== Drosophila melanogaster clu Protein clueless ==

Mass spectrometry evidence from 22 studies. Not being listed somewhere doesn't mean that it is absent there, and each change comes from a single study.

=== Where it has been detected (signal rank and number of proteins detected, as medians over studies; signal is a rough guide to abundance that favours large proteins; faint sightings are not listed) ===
• S2R+ cells; rank 230 of 4200 (1 study)
• testis; rank 420 of 5700 (1 study)
• flight muscle; rank 490 of 2200 (1 study)
• S2 cells; rank 520 of 1400 (1 study)
• prepupa; rank 1200 of 6900 (1 study)
• S2 cells (Drosophila melanogaster with Cricket paralysis virus); rank 540 of 1400 (1 study)
• preblastoderm embryo extract; rank 770 of 2500 (1 study)
• larva; rank 1200 of 5100 (2 studies, 860 to 1400)
• whole body; rank 1200 of 4900 (2 studies, 660 to 1800)
• head; rank 1900 of 4600 (4 studies, 620 to 2700)
• embryo; rank 1100 of 1600 (1 study)
• midgut; rank 1700 of 2400 (1 study)

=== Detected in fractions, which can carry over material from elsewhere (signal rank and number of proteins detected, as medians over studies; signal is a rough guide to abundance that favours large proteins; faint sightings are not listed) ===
• L2-4 cells, chromatin; rank 280 of 3400 (1 study)
• ovarian somatic cells, chromatin; rank 140 of 690 (1 study)
• S2 cells, lipid droplets; rank 620 of 4100 (1 study)
• Kc167 cells, nucleus; rank 580 of 3600 (1 study)
• L2-4 cells, cytoplasm; rank 720 of 3300 (1 study)
• embryo, nucleus; rank 820 of 3600 (1 study)
• L2-4 cells, soluble nuclear extract; rank 840 of 3800 (1 study)
• L2-4 cells, membranes; rank 910 of 3900 (1 study)

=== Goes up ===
• P. entomophila infection (16 h) vs uninfected — dissected guts of adult female Drosophila melanogaster — 1.9x (n=5)

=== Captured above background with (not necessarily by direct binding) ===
• Armi KA mutant IP vs control IP — immunoprecipitates from DTME-crosslinked ovaries of Drosophila melanogaster — 2.6x (n=3)

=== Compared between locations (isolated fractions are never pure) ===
• jump muscle vs flight muscle — Drosophila melanogaster — 4x lower (n=2)